Uncharacterized protein (COX17) in Cavia porcellus

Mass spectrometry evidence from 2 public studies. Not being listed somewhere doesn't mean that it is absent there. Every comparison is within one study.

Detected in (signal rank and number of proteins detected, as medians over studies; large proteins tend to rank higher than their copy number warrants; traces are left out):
• retina; no. 3300 of 6600 (1 study)
• choroid; no. 4200 of 6700 (1 study)

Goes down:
• aortic constriction plus isoproterenol heart failure vs sham control — left ventricle free wall of guinea pig hearts — 1.3-fold (n=4)